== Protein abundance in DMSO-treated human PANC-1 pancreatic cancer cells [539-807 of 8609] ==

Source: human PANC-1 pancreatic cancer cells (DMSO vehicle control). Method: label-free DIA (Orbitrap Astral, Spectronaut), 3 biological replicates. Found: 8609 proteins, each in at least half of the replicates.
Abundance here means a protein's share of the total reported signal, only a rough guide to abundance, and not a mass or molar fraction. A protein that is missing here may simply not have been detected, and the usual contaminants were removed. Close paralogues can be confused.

539. DYNC1I2 (Cytoplasmic dynein 1 intermediate chain 2) [Q13409] [0.036%]
540. BAG2 (BAG family molecular chaperone regulator 2) [O95816] [0.036%]
541. SFPQ (Splicing factor, proline- and glutamine-rich) [P23246] [0.036%]
542. ARPC1B (Actin-related protein 2/3 complex subunit 1B) [O15143] [0.036%]
543. IL18 (Interleukin-18) [Q14116] [0.036%]
544. G3BP1 (Ras GTPase-activating protein-binding protein 1) [Q13283] [0.036%]
545. CHORDC1 (Cysteine and histidine-rich domain-containing protein 1) [Q9UHD1] [0.036%]
546. MYOF (Myoferlin) [Q9NZM1] [0.036%]
547. G3BP2 (Ras GTPase-activating protein-binding protein 2) [Q9UN86] [0.036%]
548. PSMC3 (26S proteasome regulatory subunit 6A) [P17980] [0.036%]
549. PRDX4 (Peroxiredoxin-4) [Q13162] [0.036%]
550. COPB2 (Coatomer subunit beta') [P35606] [0.036%]
551. PTPA (Serine/threonine-protein phosphatase 2A activator) [Q15257] [0.035%]
552. DDOST (Dolichyl-diphosphooligosaccharide--protein glycosyltransferase 48 kDa subunit) [P39656] [0.035%]
553. RPL21 (Large ribosomal subunit protein eL21) [P46778] [0.035%]
554. EPB41L2 (Band 4.1-like protein 2) [O43491] [0.035%]
555. BCLAF1 (Bcl-2-associated transcription factor 1) [Q9NYF8] [0.035%]
556. PSMD8 (26S proteasome non-ATPase regulatory subunit 8) [P48556] [0.035%]
557. EMD (Emerin) [P50402] [0.035%]
558. FUBP1 (Far upstream element-binding protein 1) [Q96AE4] [0.035%]
559. CDC42 (Cell division control protein 42 homolog) [P60953] [0.035%]
560. MRPL12 (Large ribosomal subunit protein bL12m) [P52815] [0.035%]
561. PLOD2 (Procollagen-lysine,2-oxoglutarate 5-dioxygenase 2) [O00469] [0.035%]
562. SUPT5H (Transcription elongation factor SPT5) [O00267] [0.035%]
563. PSMC5 (26S proteasome regulatory subunit 8) [P62195] [0.035%]
564. HNRNPA0 (Heterogeneous nuclear ribonucleoprotein A0) [Q13151] [0.035%]
565. REEP5 (Receptor expression-enhancing protein 5) [Q00765] [0.035%]
566. HARS1 (Histidine--tRNA ligase, cytoplasmic) [P12081] [0.035%]
567. ACAT2 (Acetyl-CoA acetyltransferase, cytosolic) [Q9BWD1] [0.035%]
568. ACADM (Medium-chain specific acyl-CoA dehydrogenase, mitochondrial) [P11310] [0.035%]
569. MAP4 (Microtubule-associated protein 4) [P27816] [0.035%]
570. ADSS2 (Adenylosuccinate synthetase isozyme 2) [P30520] [0.034%]
571. SCRN1 (Secernin-1) [Q12765] [0.034%]
572. BASP1 (Brain acid soluble protein 1) [P80723] [0.034%]
573. SNRNP70 (U1 small nuclear ribonucleoprotein 70 kDa) [P08621] [0.034%]
574. NOP2 (28S rRNA (cytosine(4447)-C(5))-methyltransferase) [P46087] [0.034%]
575. ARPC2 (Actin-related protein 2/3 complex subunit 2) [O15144] [0.034%]
576. GNPDA1 (Glucosamine-6-phosphate deaminase 1) [P46926] [0.034%]
577. GLS (Glutaminase kidney isoform, mitochondrial) [O94925] [0.034%]
578. ELAVL1 (ELAV-like protein 1) [Q15717] [0.034%]
579. SEPTIN2 (Septin-2) [Q15019] [0.034%]
580. SCP2 (Sterol carrier protein 2) [P22307] [0.034%]
581. IMPA1 (Inositol monophosphatase 1) [P29218] [0.034%]
582. IGF2BP3 (Insulin-like growth factor 2 mRNA-binding protein 3) [O00425] [0.034%]
583. SF3B3 (Splicing factor 3B subunit 3) [Q15393] [0.034%]
584. RPN2 (Dolichyl-diphosphooligosaccharide--protein glycosyltransferase subunit 2) [P04844] [0.034%]
585. FARSB (Phenylalanine--tRNA ligase beta subunit) [Q9NSD9] [0.034%]
586. AKT2 (RAC-beta serine/threonine-protein kinase) [P31751] [0.034%]
587. MATR3 (Matrin-3) [P43243] [0.034%]
588. PDCD5 (Programmed cell death protein 5) [O14737] [0.034%]
589. NSUN2 (RNA cytosine C(5)-methyltransferase NSUN2) [Q08J23] [0.033%]
590. VAPA (Vesicle-associated membrane protein-associated protein A) [Q9P0L0] [0.033%]
591. NAMPT (Nicotinamide phosphoribosyltransferase) [P43490] [0.033%]
592. RAB6B (Ras-related protein Rab-6B) [Q9NRW1] [0.033%]
593. GOT1 (Aspartate aminotransferase, cytoplasmic) [P17174] [0.033%]
594. SUGT1 (Protein SGT1 homolog) [Q9Y2Z0] [0.033%]
595. GDI1 (Rab GDP dissociation inhibitor alpha) [P31150] [0.033%]
596. CES1 (Liver carboxylesterase 1) [P23141] [0.033%]
597. RANBP2 (E3 SUMO-protein ligase RanBP2) [P49792] [0.033%]
598. PCLO (Protein piccolo) [Q9Y6V0] [0.033%]
599. RCN1 (Reticulocalbin-1) [Q15293] [0.033%]
600. TBCB (Tubulin-folding cofactor B) [Q99426] [0.033%]
601. SARS1 (Serine--tRNA ligase, cytoplasmic) [P49591] [0.033%]
602. LASP1 (LIM and SH3 domain protein 1) [Q14847] [0.033%]
603. RPS15 (Small ribosomal subunit protein uS19) [P62841] [0.033%]
604. RAB2A (Ras-related protein Rab-2A) [P61019] [0.033%]
605. GRSF1 (G-rich sequence factor 1) [Q12849] [0.032%]
606. ANXA11 (Annexin A11) [P50995] [0.032%]
607. PLIN3 (Perilipin-3) [O60664] [0.032%]
608. BSG (Basigin) [P35613] [0.032%]
609. YARS1 (Tyrosine--tRNA ligase, cytoplasmic) [P54577] [0.032%]
610. GLOD4 (Glyoxalase domain-containing protein 4) [Q9HC38] [0.032%]
611. ACTR1B (Beta-centractin) [P42025] [0.032%]
612. CLTA (Clathrin light chain A) [P09496] [0.032%]
613. PHGDH (D-3-phosphoglycerate dehydrogenase) [O43175] [0.032%]
614. DLST (Dihydrolipoyllysine-residue succinyltransferase component of 2-oxoglutarate dehydrogenase complex, mitochondrial) [P36957] [0.032%]
615. TRIR (Telomerase RNA component interacting RNase) [Q9BQ61] [0.032%]
616. ARL6IP1 (ADP-ribosylation factor-like protein 6-interacting protein 1) [Q15041] [0.032%]
617. RPS23 (Small ribosomal subunit protein uS12) [P62266] [0.032%]
618. BLVRA (Biliverdin reductase A) [P53004] [0.032%]
619. VBP1 (Prefoldin subunit 3) [P61758] [0.032%]
620. PGM1 (Phosphoglucomutase-1) [P36871] [0.032%]
621. MAT2A (S-adenosylmethionine synthase isoform type-2) [P31153] [0.032%]
622. APRT (Adenine phosphoribosyltransferase) [P07741] [0.032%]
623. PAFAH1B3 (Platelet-activating factor acetylhydrolase IB subunit alpha1) [Q15102] [0.032%]
624. BZW2 (eIF5-mimic protein 1) [Q9Y6E2] [0.032%]
625. PRPF8 (Pre-mRNA-processing-splicing factor 8) [Q6P2Q9] [0.031%]
626. ANXA4 (Annexin A4) [P09525] [0.031%]
627. NXN (Nucleoredoxin) [Q6DKJ4] [0.031%]
628. PFDN5 (Prefoldin subunit 5) [Q99471] [0.031%]
629. PSAT1 (Phosphoserine aminotransferase) [Q9Y617] [0.031%]
630. ETFB (Electron transfer flavoprotein subunit beta) [P38117] [0.031%]
631. EIF1 (Eukaryotic translation initiation factor 1) [P41567] [0.031%]
632. ACTR2 (Actin-related protein 2) [P61160] [0.031%]
633. BZW1 (eIF5-mimic protein 2) [Q7L1Q6] [0.031%]
634. ABHD6 (Monoacylglycerol lipase ABHD6) [Q9BV23] [0.031%]
635. GFM1 (Elongation factor G, mitochondrial) [Q96RP9] [0.031%]
636. RPL35A (Large ribosomal subunit protein eL33) [P18077] [0.031%]
637. COX5A (Cytochrome c oxidase subunit 5A, mitochondrial) [P20674] [0.031%]
638. VPS35 (Vacuolar protein sorting-associated protein 35) [Q96QK1] [0.031%]
639. ADSL (Adenylosuccinate lyase) [P30566] [0.031%]
640. MCM5 (DNA replication licensing factor MCM5) [P33992] [0.031%]
641. MKI67 (Proliferation marker protein Ki-67) [P46013] [0.031%]
642. RBBP4 (Histone-binding protein RBBP4) [Q09028] [0.031%]
643. CAND1 (Cullin-associated NEDD8-dissociated protein 1) [Q86VP6] [0.031%]
644. CSDE1 (Cold shock domain-containing protein E1) [O75534] [0.03%]
645. NEDD8 (Ubiquitin-like protein NEDD8) [Q15843] [0.03%]
646. COPZ1 (Coatomer subunit zeta-1) [P61923] [0.03%]
647. ARL3 (ADP-ribosylation factor-like protein 3) [P36405] [0.03%]
648. SNRNP200 (U5 small nuclear ribonucleoprotein 200 kDa helicase) [O75643] [0.03%]
649. CAST (Calpastatin) [P20810] [0.03%]
650. GNB2 (Guanine nucleotide-binding protein G(I)/G(S)/G(T) subunit beta-2) [P62879] [0.03%]
651. UQCRC1 (Cytochrome b-c1 complex subunit 1, mitochondrial) [P31930] [0.03%]
652. KPNA4 (Importin subunit alpha-3) [O00629] [0.03%]
653. ACTR1A (Alpha-centractin) [P61163] [0.03%]
654. RAB1A (Ras-related protein Rab-1A) [P62820] [0.03%]
655. METAP2 (Methionine aminopeptidase 2) [P50579] [0.03%]
656. CPNE1 (Copine-1) [Q99829] [0.03%]
657. AARS1 (Alanine--tRNA ligase, cytoplasmic) [P49588] [0.03%]
658. UGP2 (UTP--glucose-1-phosphate uridylyltransferase) [Q16851] [0.03%]
659. PDAP1 (28 kDa heat- and acid-stable phosphoprotein) [Q13442] [0.03%]
660. PSMC6 (26S proteasome regulatory subunit 10B) [P62333] [0.03%]
661. SH3KBP1 (SH3 domain-containing kinase-binding protein 1) [Q96B97] [0.03%]
662. RSL1D1 (Ribosomal L1 domain-containing protein 1) [O76021] [0.029%]
663. ACOT7 (Cytosolic acyl coenzyme A thioester hydrolase) [O00154] [0.029%]
664. EIF3M (Eukaryotic translation initiation factor 3 subunit M) [Q7L2H7] [0.029%]
665. CD151 (CD151 antigen) [P48509] [0.029%]
666. THRAP3 (Thyroid hormone receptor-associated protein 3) [Q9Y2W1] [0.029%]
667. COX5B (Cytochrome c oxidase subunit 5B, mitochondrial) [P10606] [0.029%]
668. DECR1 (2,4-dienoyl-CoA reductase [(3E)-enoyl-CoA-producing], mitochondrial) [Q16698] [0.029%]
669. RCC1 (Regulator of chromosome condensation) [P18754] [0.029%]
670. RBM8A (RNA-binding protein 8A) [Q9Y5S9] [0.029%]
671. SAP18 (Histone deacetylase complex subunit SAP18) [O00422] [0.029%]
672. AP2B1 (AP-2 complex subunit beta) [P63010] [0.029%]
673. HMGA2 (High mobility group protein HMGI-C) [P52926] [0.029%]
674. EWSR1 (RNA-binding protein EWS) [Q01844] [0.029%]
675. ANXA6 (Annexin A6) [P08133] [0.029%]
676. CYC1 (Cytochrome c1, heme protein, mitochondrial) [P08574] [0.029%]
677. RBM39 (RNA-binding protein 39) [Q14498] [0.028%]
678. RRM2 (Ribonucleoside-diphosphate reductase subunit M2) [P31350] [0.028%]
679. PUF60 (Poly(U)-binding-splicing factor PUF60) [Q9UHX1] [0.028%]
680. KTN1 (Kinectin) [Q86UP2] [0.028%]
681. H3-7 (Histone H3-7) [Q5TEC6] [0.028%]
682. NOP58 (Nucleolar protein 58) [Q9Y2X3] [0.028%]
683. ACTR3B (Actin-related protein 3B) [Q9P1U1] [0.028%]
684. MAP1B (Microtubule-associated protein 1B) [P46821] [0.028%]
685. CPNE3 (Copine-3) [O75131] [0.028%]
686. PPM1G (Protein phosphatase 1G) [O15355] [0.028%]
687. RPL10 (Large ribosomal subunit protein uL16) [P27635] [0.028%]
688. LIMA1 (LIM domain and actin-binding protein 1) [Q9UHB6] [0.028%]
689. DNM1L (Dynamin-1-like protein) [O00429] [0.028%]
690. KHSRP (Far upstream element-binding protein 2) [Q92945] [0.028%]
691. HM13 (Signal peptide peptidase) [Q8TCT9] [0.028%]
692. GTF2I (General transcription factor II-I) [P78347] [0.028%]
693. NPLOC4 (Nuclear protein localization protein 4 homolog) [Q8TAT6] [0.028%]
694. COPG1 (Coatomer subunit gamma-1) [Q9Y678] [0.028%]
695. NT5E (5'-nucleotidase) [P21589] [0.028%]
696. LGALS3 (Galectin-3) [P17931] [0.028%]
697. SQOR (Sulfide:quinone oxidoreductase, mitochondrial) [Q9Y6N5] [0.028%]
698. SSRP1 (FACT complex subunit SSRP1) [Q08945] [0.028%]
699. DNAJB11 (DnaJ homolog subfamily B member 11) [Q9UBS4] [0.028%]
700. PLS3 (Plastin-3) [P13797] [0.028%]
701. PAK1 (Serine/threonine-protein kinase PAK 1) [Q13153] [0.028%]
702. UMPS (Uridine 5'-monophosphate synthase) [P11172] [0.028%]
703. WARS1 (Tryptophan--tRNA ligase, cytoplasmic) [P23381] [0.028%]
704. DBNL (Drebrin-like protein) [Q9UJU6] [0.028%]
705. DDX6 (Probable ATP-dependent RNA helicase DDX6) [P26196] [0.028%]
706. IDE (Insulin-degrading enzyme) [P14735] [0.028%]
707. BCAP31 (B-cell receptor-associated protein 31) [P51572] [0.028%]
708. UBE2K (Ubiquitin-conjugating enzyme E2 K) [P61086] [0.028%]
709. PSMD1 (26S proteasome non-ATPase regulatory subunit 1) [Q99460] [0.028%]
710. COPB1 (Coatomer subunit beta) [P53618] [0.028%]
711. PABPN1 (Polyadenylate-binding protein 2) [Q86U42] [0.028%]
712. PSME1 (Proteasome activator complex subunit 1) [Q06323] [0.027%]
713. MED29 (Mediator of RNA polymerase II transcription subunit 29) [Q9NX70] [0.027%]
714. CBX3 (Chromobox protein homolog 3) [Q13185] [0.027%]
715. DGCR8 (Microprocessor complex subunit DGCR8) [Q8WYQ5] [0.027%]
716. PPIH (Peptidyl-prolyl cis-trans isomerase H) [O43447] [0.027%]
717. HDLBP (Vigilin) [Q00341] [0.027%]
718. ARPC5 (Actin-related protein 2/3 complex subunit 5) [O15511] [0.027%]
719. BTF3L4 (Transcription factor BTF3 homolog 4) [Q96K17] [0.027%]
720. CAPN1 (Calpain-1 catalytic subunit) [P07384] [0.027%]
721. NAXE (NAD(P)H-hydrate epimerase) [Q8NCW5] [0.027%]
722. PGP (Glycerol-3-phosphate phosphatase) [A6NDG6] [0.027%]
723. DDX3X (ATP-dependent RNA helicase DDX3X) [O00571] [0.027%]
724. ATXN2L (Ataxin-2-like protein) [Q8WWM7] [0.027%]
725. AK1 (Adenylate kinase isoenzyme 1) [P00568] [0.027%]
726. AKR1B1 (Aldo-keto reductase family 1 member B1) [P15121] [0.027%]
727. IARS2 (Isoleucine--tRNA ligase, mitochondrial) [Q9NSE4] [0.027%]
728. SF1 (Splicing factor 1) [Q15637] [0.027%]
729. RPL36A (Large ribosomal subunit protein eL42) [P83881] [0.027%]
730. PRKAR1A (cAMP-dependent protein kinase type I-alpha regulatory subunit) [P10644] [0.027%]
731. DDAH1 (N(G),N(G)-dimethylarginine dimethylaminohydrolase 1) [O94760] [0.027%]
732. NANS (N-acetylneuraminate-9-phosphate synthase) [Q9NR45] [0.027%]
733. SMC2 (Structural maintenance of chromosomes protein 2) [O95347] [0.027%]
734. GSTM3 (Glutathione S-transferase Mu 3) [P21266] [0.027%]
735. NT5C2 (Cytosolic purine 5'-nucleotidase) [P49902] [0.027%]
736. NPM3 (Nucleoplasmin-3) [O75607] [0.027%]
737. RPL37A (Large ribosomal subunit protein eL43) [P61513] [0.027%]
738. CD59 (CD59 glycoprotein) [P13987] [0.026%]
739. FKBP3 (Peptidyl-prolyl cis-trans isomerase FKBP3) [Q00688] [0.026%]
740. PCMT1 (Protein-L-isoaspartate(D-aspartate) O-methyltransferase) [P22061] [0.026%]
741. TIAL1 (Nucleolysin TIAR) [Q01085] [0.026%]
742. SAFB2 (Scaffold attachment factor B2) [Q14151] [0.026%]
743. NMD3 (60S ribosomal export protein NMD3) [Q96D46] [0.026%]
744. PFAS (Phosphoribosylformylglycinamidine synthase) [O15067] [0.026%]
745. FBXO2 (F-box only protein 2) [Q9UK22] [0.026%]
746. RECQL (ATP-dependent DNA helicase Q1) [P46063] [0.026%]
747. CHMP4B (Charged multivesicular body protein 4b) [Q9H444] [0.026%]
748. TFRC (Transferrin receptor protein 1) [P02786] [0.026%]
749. MIX23 (Protein MIX23) [Q4VC31] [0.026%]
750. WDR43 (WD repeat-containing protein 43) [Q15061] [0.026%]
751. ERH (Enhancer of rudimentary homolog) [P84090] [0.026%]
752. EFHD2 (EF-hand domain-containing protein D2) [Q96C19] [0.026%]
753. COPG2 (Coatomer subunit gamma-2) [Q9UBF2] [0.026%]
754. RALY (RNA-binding protein Raly) [Q9UKM9] [0.026%]
755. DBI (Acyl-CoA-binding protein) [P07108] [0.026%]
756. POLR2A (DNA-directed RNA polymerase II subunit RPB1) [P24928] [0.026%]
757. DTYMK (Thymidylate kinase) [P23919] [0.026%]
758. ARPC5L (Actin-related protein 2/3 complex subunit 5-like protein) [Q9BPX5] [0.026%]
759. ATL3 (Atlastin-3) [Q6DD88] [0.026%]
760. MCM7 (DNA replication licensing factor MCM7) [P33993] [0.026%]
761. EDF1 (Endothelial differentiation-related factor 1) [O60869] [0.026%]
762. NMT1 (Glycylpeptide N-tetradecanoyltransferase 1) [P30419] [0.026%]
763. ACP1 (Low molecular weight phosphotyrosine protein phosphatase) [P24666] [0.026%]
764. PFDN6 (Prefoldin subunit 6) [O15212] [0.026%]
765. ALDH18A1 (Delta-1-pyrroline-5-carboxylate synthase) [P54886] [0.026%]
766. PDHB (Pyruvate dehydrogenase E1 component subunit beta, mitochondrial) [P11177] [0.026%]
767. DLAT (Dihydrolipoyllysine-residue acetyltransferase component of pyruvate dehydrogenase complex, mitochondrial) [P10515] [0.026%]
768. PPA2 (Inorganic pyrophosphatase 2, mitochondrial) [Q9H2U2] [0.026%]
769. SEC61A2 (Protein transport protein Sec61 subunit alpha isoform 2) [Q9H9S3] [0.026%]
770. NARS1 (Asparagine--tRNA ligase, cytoplasmic) [O43776] [0.026%]
771. AHSA1 (Activator of 90 kDa heat shock protein ATPase homolog 1) [O95433] [0.025%]
772. RCC2 (Protein RCC2) [Q9P258] [0.025%]
773. ANXA7 (Annexin A7) [P20073] [0.025%]
774. SERPINH1 (Serpin H1) [P50454] [0.025%]
775. SPTAN1 (Spectrin alpha chain, non-erythrocytic 1) [Q13813] [0.025%]
776. CRABP2 (Cellular retinoic acid-binding protein 2) [P29373] [0.025%]
777. DNAJC9 (DnaJ homolog subfamily C member 9) [Q8WXX5] [0.025%]
778. RPS24 (Small ribosomal subunit protein eS24) [P62847] [0.025%]
779. RBX1 (E3 ubiquitin-protein ligase RBX1) [P62877] [0.025%]
780. PAFAH1B1 (Platelet-activating factor acetylhydrolase IB subunit beta) [P43034] [0.025%]
781. TKT (Transketolase) [P29401] [0.025%]
782. MYBBP1A (Myb-binding protein 1A) [Q9BQG0] [0.025%]
783. CAPG (Macrophage-capping protein) [P40121] [0.025%]
784. TIA1 (Cytotoxic granule associated RNA binding protein TIA1) [P31483] [0.025%]
785. PYCARD (Apoptosis-associated speck-like protein containing a CARD) [Q9ULZ3] [0.025%]
786. IGF2BP2 (Insulin-like growth factor 2 mRNA-binding protein 2) [Q9Y6M1] [0.025%]
787. AIMP2 (Aminoacyl tRNA synthase complex-interacting multifunctional protein 2) [Q13155] [0.025%]
788. EIF5B (Eukaryotic translation initiation factor 5B) [O60841] [0.025%]
789. OBSL1 (Obscurin-like protein 1) [O75147] [0.025%]
790. MARCKSL1 (MARCKS-related protein) [P49006] [0.025%]
791. EHD1 (EH domain-containing protein 1) [Q9H4M9] [0.025%]
792. PIN4 (Peptidyl-prolyl cis-trans isomerase NIMA-interacting 4) [Q9Y237] [0.025%]
793. ASNS (Asparagine synthetase [glutamine-hydrolyzing]) [P08243] [0.025%]
794. RAB6D (Ras-related protein Rab-6D) [Q53S08] [0.025%]
795. TMEM109 (Voltage-gated monoatomic cation channel TMEM109) [Q9BVC6] [0.025%]
796. MAN2C1 (Alpha-mannosidase 2C1) [Q9NTJ4] [0.025%]
797. ZNF207 (BUB3-interacting and GLEBS motif-containing protein ZNF207) [O43670] [0.025%]
798. ARPC3 (Actin-related protein 2/3 complex subunit 3) [O15145] [0.025%]
799. YBX3 (Y-box-binding protein 3) [P16989] [0.025%]
800. PI4KA (Phosphatidylinositol 4-kinase alpha) [P42356] [0.025%]
801. GALNT2 (Polypeptide N-acetylgalactosaminyltransferase 2) [Q10471] [0.025%]
802. STOML2 (Stomatin-like protein 2, mitochondrial) [Q9UJZ1] [0.025%]
803. TOP1 (DNA topoisomerase 1) [P11387] [0.025%]
804. SPTBN1 (Spectrin beta chain, non-erythrocytic 1) [Q01082] [0.025%]
805. NCEH1 (Neutral cholesterol ester hydrolase 1) [Q6PIU2] [0.025%]
806. UFC1 (Ubiquitin-fold modifier-conjugating enzyme 1) [Q9Y3C8] [0.025%]
807. THADA (tRNA (32-2'-O)-methyltransferase regulator THADA) [Q6YHU6] [0.025%]